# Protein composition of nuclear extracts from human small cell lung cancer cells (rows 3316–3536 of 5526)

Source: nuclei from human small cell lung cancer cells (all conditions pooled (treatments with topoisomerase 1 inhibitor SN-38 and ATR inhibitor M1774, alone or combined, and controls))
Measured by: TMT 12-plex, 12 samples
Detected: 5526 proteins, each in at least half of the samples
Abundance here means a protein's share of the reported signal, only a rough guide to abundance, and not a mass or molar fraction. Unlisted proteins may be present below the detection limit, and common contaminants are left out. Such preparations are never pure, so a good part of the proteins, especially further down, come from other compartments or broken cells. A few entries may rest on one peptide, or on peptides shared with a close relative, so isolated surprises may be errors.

rank,symbol,protein id,description,abundance (ppm)
3316,UBQLN1,Q9UMX0,Ubiquilin-1,29
3317,PPP2R5C,Q13362,Serine/threonine-protein phosphatase 2A 56 kDa regulatory subunit gamma isoform,28
3318,XPA,P23025,DNA repair protein complementing XP-A cells,28
3319,AP3B1,O00203,AP-3 complex subunit beta-1,28
3320,BET1,O15155,BET1 homolog,28
3321,MRPL20,Q9BYC9,Large ribosomal subunit protein bL20m,28
3322,ETNK1,Q9HBU6,Ethanolamine kinase 1,28
3323,PKN2,Q16513,Serine/threonine-protein kinase N2,28
3324,RAB5B,P61020,Ras-related protein Rab-5B,28
3325,SMAD9,O15198,Mothers against decapentaplegic homolog 9,28
3326,CCDC167,Q9P0B6,Coiled-coil domain-containing protein 167,28
3327,TACC3,Q9Y6A5,Transforming acidic coiled-coil-containing protein 3,28
3328,KAT5,Q92993,Histone acetyltransferase KAT5,28
3329,TM9SF1,O15321,Transmembrane 9 superfamily member 1,28
3330,NUDT16,Q96DE0,U8 snoRNA-decapping enzyme,28
3331,C2CD2L,O14523,Phospholipid transfer protein C2CD2L,28
3332,TNFSF13,O75888,Tumor necrosis factor ligand superfamily member 13,28
3333,RAB39B,Q96DA2,Ras-related protein Rab-39B,28
3334,TRIM9,Q9C026,E3 ubiquitin-protein ligase TRIM9,28
3335,HIRA,P54198,Protein HIRA,28
3336,NUP43,Q8NFH3,Nucleoporin Nup43,28
3337,C17orf75,Q9HAS0,Protein Njmu-R1,28
3338,IFT52,Q9Y366,Intraflagellar transport protein 52 homolog,28
3339,PREX1,Q8TCU6,"Phosphatidylinositol 3,4,5-trisphosphate-dependent Rac exchanger 1 protein",28
3340,NENF,Q9UMX5,Neudesin,28
3341,TWNK,Q96RR1,Twinkle mtDNA helicase,28
3342,PTPN9,P43378,Tyrosine-protein phosphatase non-receptor type 9,28
3343,RAP2A,P10114,Ras-related protein Rap-2a,28
3344,PCYOX1,Q9UHG3,Prenylcysteine oxidase 1,28
3345,SETX,Q7Z333,Probable helicase senataxin,28
3346,FOXP4,Q8IVH2,Forkhead box protein P4,28
3347,NSMCE2,Q96MF7,E3 SUMO-protein ligase NSE2,28
3348,BLTP3B,A0JNW5,Bridge-like lipid transfer protein family member 3B,28
3349,DENND4C,Q5VZ89,DENN domain-containing protein 4C,28
3350,GPX1,P07203,Glutathione peroxidase 1,28
3351,PIP5K1A,Q99755,Phosphatidylinositol 4-phosphate 5-kinase type-1 alpha,28
3352,KAT2A,Q92830,Histone acetyltransferase KAT2A,28
3353,XPNPEP3,Q9NQH7,Xaa-Pro aminopeptidase 3,28
3354,SUMO1,P63165,Small ubiquitin-related modifier 1,28
3355,SSR4,P51571,Translocon-associated protein subunit delta,28
3356,SLC25A4,P12235,ADP/ATP translocase 1,27
3357,NDUFB1,O75438,NADH dehydrogenase [ubiquinone] 1 beta subcomplex subunit 1,27
3358,PBX4,Q9BYU1,Pre-B-cell leukemia transcription factor 4,27
3359,ZNF598,Q86UK7,E3 ubiquitin-protein ligase ZNF598,27
3360,VPS25,Q9BRG1,Vacuolar protein-sorting-associated protein 25,27
3361,EYA4,O95677,Protein phosphatase EYA4,27
3362,SYF2,O95926,Pre-mRNA-splicing factor SYF2,27
3363,LSG1,Q9H089,Large subunit GTPase 1 homolog,27
3364,NR2C2AP,Q86WQ0,Nuclear receptor 2C2-associated protein,27
3365,MCRIP1,C9JLW8,Mapk-regulated corepressor-interacting protein 1,27
3366,MRPL11,Q9Y3B7,Large ribosomal subunit protein uL11m,27
3367,RAB39A,Q14964,Ras-related protein Rab-39A,27
3368,FBXL18,Q96ME1,F-box/LRR-repeat protein 18,27
3369,EIF4G3,O43432,Eukaryotic translation initiation factor 4 gamma 3,27
3370,ACOT8,O14734,Acyl-coenzyme A thioesterase 8,27
3371,CDC26,Q8NHZ8,Anaphase-promoting complex subunit CDC26,27
3372,EXOSC2,Q13868,Exosome complex component RRP4,27
3373,FOXA2,Q9Y261,Hepatocyte nuclear factor 3-beta,27
3374,CEP55,Q53EZ4,Centrosomal protein of 55 kDa,27
3375,LNPK,Q9C0E8,Endoplasmic reticulum junction formation protein lunapark,27
3376,TRIM24,O15164,Transcription intermediary factor 1-alpha,27
3377,ARPC5L,Q9BPX5,Actin-related protein 2/3 complex subunit 5-like protein,27
3378,CGN,Q9P2M7,Cingulin,27
3379,MVP,Q14764,Major vault protein,27
3380,MZT1,Q08AG7,Mitotic-spindle organizing protein 1,27
3381,PHACTR2,O75167,Phosphatase and actin regulator 2,27
3382,TMUB1,Q9BVT8,Transmembrane and ubiquitin-like domain-containing protein 1,27
3383,SP140L,Q9H930,Nuclear body protein SP140-like protein,27
3384,LIMD2,Q9BT23,LIM domain-containing protein 2,27
3385,MTRF1,O75570,"Peptide chain release factor 1, mitochondrial",27
3386,PCNT,O95613,Pericentrin,27
3387,IDH1,O75874,Isocitrate dehydrogenase [NADP] cytoplasmic,27
3388,L1RE1,Q9UN81,LINE-1 retrotransposable element ORF1 protein,27
3389,PIAS1,O75925,E3 SUMO-protein ligase PIAS1,27
3390,RPL29,P47914,Large ribosomal subunit protein eL29,27
3391,FTO,Q9C0B1,Alpha-ketoglutarate-dependent dioxygenase FTO,27
3392,UBA3,Q8TBC4,NEDD8-activating enzyme E1 catalytic subunit,27
3393,HDAC3,O15379,Histone deacetylase 3,27
3394,ATP11B,Q9Y2G3,Phospholipid-transporting ATPase IF,27
3395,C5orf24,Q7Z6I8,UPF0461 protein C5orf24,27
3396,MND1,Q9BWT6,Meiotic nuclear division protein 1 homolog,27
3397,TENT4B,Q8NDF8,Terminal nucleotidyltransferase 4B,27
3398,UBE2T,Q9NPD8,Ubiquitin-conjugating enzyme E2 T,27
3399,ETHE1,O95571,"Persulfide dioxygenase ETHE1, mitochondrial",27
3400,MEA1,Q16626,Male-enhanced antigen 1,26
3401,DDAH1,O94760,"N(G),N(G)-dimethylarginine dimethylaminohydrolase 1",26
3402,ZFC3H1,O60293,Zinc finger C3H1 domain-containing protein,26
3403,PAGE5,Q96GU1,P antigen family member 5,26
3404,LTN1,O94822,E3 ubiquitin-protein ligase listerin,26
3405,PLD6,Q8N2A8,Mitochondrial cardiolipin hydrolase,26
3406,ESS2,Q96DF8,Splicing factor ESS-2 homolog,26
3407,POLE,Q07864,DNA polymerase epsilon catalytic subunit A,26
3408,DNTTIP1,Q9H147,Deoxynucleotidyltransferase terminal-interacting protein 1,26
3409,COG6,Q9Y2V7,Conserved oligomeric Golgi complex subunit 6,26
3410,ARFIP1,P53367,Arfaptin-1,26
3411,DACH2,Q96NX9,Dachshund homolog 2,26
3412,NECAP1,Q8NC96,Adaptin ear-binding coat-associated protein 1,26
3413,RABEP1,Q15276,Rab GTPase-binding effector protein 1,26
3414,SUPT4H1,P63272,Transcription elongation factor SPT4,26
3415,TRIM2,Q9C040,Tripartite motif-containing protein 2,26
3416,YEATS2,Q9ULM3,YEATS domain-containing protein 2,26
3417,JUN,P05412,Transcription factor Jun,26
3418,EIF4EBP1,Q13541,Eukaryotic translation initiation factor 4E-binding protein 1,26
3419,TMX2,Q9Y320,Thioredoxin-related transmembrane protein 2,26
3420,CHST14,Q8NCH0,Carbohydrate sulfotransferase 14,26
3421,SWAP70,Q9UH65,Switch-associated protein 70,26
3422,INIP,Q9NRY2,SOSS complex subunit C,26
3423,RSBN1,Q5VWQ0,Lysine-specific demethylase 9,26
3424,BRCA1,P38398,Breast cancer type 1 susceptibility protein,26
3425,UCK2,Q9BZX2,Uridine-cytidine kinase 2,26
3426,SCD,O00767,Stearoyl-CoA desaturase,26
3427,MED11,Q9P086,Mediator of RNA polymerase II transcription subunit 11,26
3428,RMC1,Q96DM3,Regulator of MON1-CCZ1 complex,26
3429,GOT1,P17174,"Aspartate aminotransferase, cytoplasmic",26
3430,CDS2,O95674,Phosphatidate cytidylyltransferase 2,26
3431,ELF1,P32519,ETS-related transcription factor Elf-1,26
3432,CDK12,Q9NYV4,Cyclin-dependent kinase 12,26
3433,RBX1,P62877,E3 ubiquitin-protein ligase RBX1,26
3434,IMPA1,P29218,Inositol monophosphatase 1,26
3435,HASPIN,Q8TF76,Serine/threonine-protein kinase haspin,26
3436,STX5,Q13190,Syntaxin-5,26
3437,PAM,P19021,Peptidyl-glycine alpha-amidating monooxygenase,26
3438,PPIP5K2,O43314,Inositol hexakisphosphate and diphosphoinositol-pentakisphosphate kinase 2,26
3439,LIG4,P49917,DNA ligase 4,26
3440,PCSK2,P16519,Neuroendocrine convertase 2,26
3441,TCEAL1,Q15170,Transcription elongation factor A protein-like 1,26
3442,DCUN1D3,Q8IWE4,DCN1-like protein 3,26
3443,SLC4A1AP,Q9BWU0,Kanadaptin,26
3444,PRDM2,Q13029,PR domain zinc finger protein 2,26
3445,MZT2B,Q6NZ67,Mitotic-spindle organizing protein 2B,26
3446,UNC45A,Q9H3U1,Protein unc-45 homolog A,26
3447,TAB1,Q15750,TGF-beta-activated kinase 1 and MAP3K7-binding protein 1,26
3448,NOVA2,Q9UNW9,RNA-binding protein Nova-2,26
3449,ABI2,Q9NYB9,Abl interactor 2,26
3450,NRDE2,Q9H7Z3,Nuclear exosome regulator NRDE2,26
3451,JAM3,Q9BX67,Junctional adhesion molecule C,26
3452,NFASC,O94856,Neurofascin,26
3453,ZNF787,Q6DD87,Zinc finger protein 787,26
3454,NFATC1,O95644,"Nuclear factor of activated T-cells, cytoplasmic 1",26
3455,COPS3,Q9UNS2,COP9 signalosome complex subunit 3,26
3456,LARP7,Q4G0J3,La-related protein 7,26
3457,ASAP1,Q9ULH1,"Arf-GAP with SH3 domain, ANK repeat and PH domain-containing protein 1",26
3458,CENPU,Q71F23,Centromere protein U,26
3459,ASCC3,Q8N3C0,Activating signal cointegrator 1 complex subunit 3,26
3460,MNAT1,P51948,CDK-activating kinase assembly factor MAT1,26
3461,LYPLA1,O75608,Acyl-protein thioesterase 1,26
3462,ZBTB33,Q86T24,Transcriptional regulator Kaiso,25
3463,PYCARD,Q9ULZ3,Apoptosis-associated speck-like protein containing a CARD,25
3464,CISD2,Q8N5K1,CDGSH iron-sulfur domain-containing protein 2,25
3465,CHMP4A,Q9BY43,Charged multivesicular body protein 4a,25
3466,MTSS1,O43312,Protein MTSS 1,25
3467,UBP1,Q9NZI7,Upstream-binding protein 1,25
3468,FAM111A,Q96PZ2,Serine protease FAM111A,25
3469,NSMCE1,Q8WV22,Non-structural maintenance of chromosomes element 1 homolog,25
3470,COQ7,Q99807,"NADPH-dependent 3-demethoxyubiquinone 3-hydroxylase, mitochondrial",25
3471,MBD4,O95243,Methyl-CpG-binding domain protein 4,25
3472,FDX1,P10109,"Adrenodoxin, mitochondrial",25
3473,AK1,P00568,Adenylate kinase isoenzyme 1,25
3474,TIGD3,Q6B0B8,Tigger transposable element-derived protein 3,25
3475,GGA2,Q9UJY4,ADP-ribosylation factor-binding protein GGA2,25
3476,NUTF2,P61970,Nuclear transport factor 2,25
3477,ERGIC2,Q96RQ1,Endoplasmic reticulum-Golgi intermediate compartment protein 2,25
3478,USP47,Q96K76,Ubiquitin carboxyl-terminal hydrolase 47,25
3479,ASRGL1,Q7L266,Isoaspartyl peptidase/L-asparaginase,25
3480,ECI2,O75521,Enoyl-CoA delta isomerase 2,25
3481,ASF1A,Q9Y294,Histone chaperone ASF1A,25
3482,NUDCD3,Q8IVD9,NudC domain-containing protein 3,25
3483,MBTD1,Q05BQ5,MBT domain-containing protein 1,25
3484,IRF3,Q14653,Interferon regulatory factor 3,25
3485,ANAPC2,Q9UJX6,Anaphase-promoting complex subunit 2,25
3486,SNTA1,Q13424,Alpha-1-syntrophin,25
3487,COPS9,Q8WXC6,COP9 signalosome complex subunit 9,25
3488,TAF5L,O75529,TAF5-like RNA polymerase II p300/CBP-associated factor-associated factor 65 kDa subunit 5L,25
3489,MTERF4,Q7Z6M4,"Transcription termination factor 4, mitochondrial",25
3490,MOB4,Q9Y3A3,MOB-like protein phocein,25
3491,CDC42BPG,Q6DT37,Serine/threonine-protein kinase MRCK gamma,25
3492,B3GAT3,O94766,Galactosylgalactosylxylosylprotein 3-beta-glucuronosyltransferase 3,25
3493,BCAP29,Q9UHQ4,B-cell receptor-associated protein 29,25
3494,TAF10,Q12962,Transcription initiation factor TFIID subunit 10,25
3495,SERINC1,Q9NRX5,Serine incorporator 1,25
3496,PDZD8,Q8NEN9,PDZ domain-containing protein 8,25
3497,UNC119B,A6NIH7,Protein unc-119 homolog B,25
3498,USE1,Q9NZ43,Vesicle transport protein USE1,25
3499,DMRTC1,Q5HYR2,Doublesex- and mab-3-related transcription factor C1,25
3500,AP1S1,P61966,AP-1 complex subunit sigma-1A,25
3501,NEMF,O60524,Ribosome quality control complex subunit NEMF,25
3502,NAB2,Q15742,NGFI-A-binding protein 2,25
3503,ERBIN,Q96RT1,Erbin,25
3504,BLVRA,P53004,Biliverdin reductase A,25
3505,WASHC3,Q9Y3C0,WASH complex subunit 3,25
3506,COX6C,P09669,Cytochrome c oxidase subunit 6C,25
3507,GNS,P15586,N-acetylglucosamine-6-sulfatase,25
3508,GNA13,Q14344,Guanine nucleotide-binding protein subunit alpha-13,25
3509,MED27,Q6P2C8,Mediator of RNA polymerase II transcription subunit 27,25
3510,STXBP2,Q15833,Syntaxin-binding protein 2,25
3511,CUL5,Q93034,Cullin-5,25
3512,DIAPH3,Q9NSV4,Protein diaphanous homolog 3,25
3513,MED24,O75448,Mediator of RNA polymerase II transcription subunit 24,25
3514,ARL6IP6,Q8N6S5,ADP-ribosylation factor-like protein 6-interacting protein 6,24
3515,NT5DC1,Q5TFE4,5'-nucleotidase domain-containing protein 1,24
3516,PPP4C,P60510,Serine/threonine-protein phosphatase 4 catalytic subunit,24
3517,PURB,Q96QR8,Transcriptional regulator protein Pur-beta,24
3518,PMS2,P54278,Mismatch repair endonuclease PMS2,24
3519,POLD2,P49005,DNA polymerase delta subunit 2,24
3520,GSE1,Q14687,Genetic suppressor element 1,24
3521,MAD2L1,Q13257,Mitotic spindle assembly checkpoint protein MAD2A,24
3522,CD59,P13987,CD59 glycoprotein,24
3523,TDRKH,Q9Y2W6,Tudor and KH domain-containing protein,24
3524,ARMH3,Q5T2E6,Armadillo-like helical domain-containing protein 3,24
3525,QTRT2,Q9H974,Queuine tRNA-ribosyltransferase accessory subunit 2,24
3526,CRKL,P46109,Crk-like protein,24
3527,TADA2B,Q86TJ2,Transcriptional adapter 2-beta,24
3528,LENG1,Q96BZ8,Leukocyte receptor cluster member 1,24
3529,BHLHE22,Q8NFJ8,Class E basic helix-loop-helix protein 22,24
3530,RIC8A,Q9NPQ8,Chaperone Ric-8A,24
3531,ZNF609,O15014,Zinc finger protein 609,24
3532,POP5,Q969H6,Ribonuclease P/MRP protein subunit POP5,24
3533,CDT1,Q9H211,DNA replication factor Cdt1,24
3534,MVK,Q03426,Mevalonate kinase,24
3535,NPNT,Q6UXI9,Nephronectin,24
3536,RTF1,Q92541,RNA polymerase-associated protein RTF1 homolog,24